Homo sapiens OR52N1, Olfactory receptor 52N1 [Q8NH53]

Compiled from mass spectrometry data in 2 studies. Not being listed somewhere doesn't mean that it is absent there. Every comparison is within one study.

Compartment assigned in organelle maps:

• mitochondrion (UniProt gives cell membrane) | NCI-H1975 cells

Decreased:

• human Calu-3 lung adenocarcinoma cells | ancestral SARS-CoV-2 (7 days) vs UV-inactivated ancestral virus | 1.5x (n=3)
• human Calu-3 lung adenocarcinoma cells | ancestral SARS-CoV-2 (7 days) vs not infected | 1.5x (n=3)
• human Calu-3 lung adenocarcinoma cells | alpha variant SARS-CoV-2 (7 days) vs not infected | 1.4x (n=3)